## Sus scrofa PLCB4 (phospholipase C, beta 4) [ENSSSCP00000007521]

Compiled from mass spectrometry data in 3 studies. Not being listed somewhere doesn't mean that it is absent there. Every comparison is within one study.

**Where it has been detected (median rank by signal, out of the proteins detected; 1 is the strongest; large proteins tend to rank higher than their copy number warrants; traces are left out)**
• pituitary gland  no. 1200 of 6400 (1 study)
• cerebral cortex  no. 1800 of 4600 (1 study)
• left ventricle  no. 2900 of 5000 (1 study)
• right ventricle  no. 3000 of 5000 (1 study)
• left atrium  no. 3200 of 5200 (1 study)
• right atrium  no. 3400 of 5200 (1 study)